# flap-1 – FLi1-Associated Protein homolog in Caenorhabditis elegans

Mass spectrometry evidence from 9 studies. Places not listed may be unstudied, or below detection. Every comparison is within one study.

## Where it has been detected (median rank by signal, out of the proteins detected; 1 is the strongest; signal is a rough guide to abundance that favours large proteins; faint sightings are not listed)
whole organism; rank 2800 of 5100 (3 studies, 2600 to 3200)
whole animal; rank 2900 of 5200 (2 studies, 2300 to 3500)
whole body; rank 3200 of 5200 (2 studies, 2900 to 3500)
young adult; rank 3600 of 5400 (1 study)

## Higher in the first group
whole adult C. elegans worms; day 5 vs day 1 of adulthood, wild type: 1.9× (n=4)